== Immunoglobulin mu heavy chain (P0DOX6) in Homo sapiens ==

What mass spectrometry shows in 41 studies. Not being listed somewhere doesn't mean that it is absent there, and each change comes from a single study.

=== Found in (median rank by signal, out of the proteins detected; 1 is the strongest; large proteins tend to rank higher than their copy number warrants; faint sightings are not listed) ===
• follicular fluid [#63 of 980 (1 study)]
• spleen [#260 of 3200 (1 study)]
• saliva (microbial community with Homo sapiens) [#160 of 1200 (2 studies, 67 to 260)]
• blood plasma [#95 of 350 (21 studies, middle half 21 to 160)]
• dermal interstitial fluid [#170 of 480 (1 study)]
• tear fluid [#540 of 2400 (2 studies, 180 to 910)]
• wound fluid [#430 of 750 (1 study)]
• lymph node [#1300 of 2000 (1 study)]
• pancreas [#2100 of 4500 (3 studies, 700 to 4300)]
• U-87 MG cells [#1700 of 2500 (1 study)]
• aortic valve [#2200 of 3800 (1 study)]
• melanoma [#3500 of 7300 (1 study)]

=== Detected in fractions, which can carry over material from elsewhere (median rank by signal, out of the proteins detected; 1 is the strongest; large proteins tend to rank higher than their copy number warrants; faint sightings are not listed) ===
• musculoskeletal amyloidoma, Congo red-positive regions [#31 of 260 (1 study)]
• blood plasma, depleted of abundant proteins [#150 of 860 (5 studies, 100 to 350)]
• bone marrow, extracellular vesicles [#180 of 950 (1 study)]

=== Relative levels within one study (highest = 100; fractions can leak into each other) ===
• fractions of blood plasma: whole 100, extracellular vesicles 82, depleted of abundant proteins 2

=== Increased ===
• third trimester vs first trimester, unassisted conception — blood plasma of women with a live birth after infertility — 2.9× (n=4)

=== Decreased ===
• MIS-C acute stage vs febrile viral infection — blood plasma of children — 1.5× (n=16)